Title: RNA-binding protein (orf19.6604), Candida albicans

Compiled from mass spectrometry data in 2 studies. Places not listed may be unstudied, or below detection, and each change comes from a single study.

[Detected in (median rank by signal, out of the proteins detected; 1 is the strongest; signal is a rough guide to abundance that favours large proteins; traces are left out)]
- cultured cells — rank 2000 of 3300 (1 study)
- bone marrow-derived macrophages (Mus musculus with Candida albicans) — rank 3800 of 9300 (1 study)

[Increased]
- Candida albicans SC5314 cells | YNB-NAG vs YNB minimal medium | 3.6× (n=4)